Escherichia coli nadR – Trifunctional NAD biosynthesis/regulator protein NadR

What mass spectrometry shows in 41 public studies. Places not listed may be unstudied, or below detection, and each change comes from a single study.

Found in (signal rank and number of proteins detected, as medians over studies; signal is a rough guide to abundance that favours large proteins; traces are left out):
  cultured cells (Escherichia coli with Escherichia virus T7) | #1200 of 2700 (1 study)
  cultured cells | #1100 of 2100 (35 studies, middle half 870 to 1300)
  cultured cells (Escherichia coli with Piromyces finnis) | #990 of 1600 (1 study)
  biofilm | #1300 of 2400 (1 study)
  cultured cells (Escherichia coli with Escherichia phage hildybeyeler) | #1600 of 2400 (1 study)

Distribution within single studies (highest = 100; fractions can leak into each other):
  fractions of cultured cells: membrane vesicles, gradient fraction 2 100, membrane vesicles, gradient fraction 3 68, membrane vesicles, gradient fraction 4 49, membranes 48, down to membrane vesicles 33

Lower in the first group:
  norvaline added vs no addition, editing-deficient IleRS with clpB deletion — Escherichia coli K-12 cells — 1.6-fold (n=4)
  hfq deletion vs wild type — Escherichia coli K-12 MG1655 cells grown in Gutnick minimal medium and nitrogen-starved for 24 h — 1.5-fold (n=3)

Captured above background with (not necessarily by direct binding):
  Resc4 pull-down vs column without bait — soluble lysate of Escherichia coli on Ni-NTA columns — 7.3-fold (n=2)